Os02g0105400 – L-lactate dehydrogenase in Oryza sativa [A0A0P0VDN6]

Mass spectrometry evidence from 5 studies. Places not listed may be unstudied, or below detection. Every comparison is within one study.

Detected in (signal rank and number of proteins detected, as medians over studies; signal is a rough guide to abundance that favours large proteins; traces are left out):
  leaf  no. 960 of 7500 (3 studies, 470 to 2000)
  cultured cells  no. 490 of 1900 (1 study)
  seedling  no. 1200 of 4200 (1 study)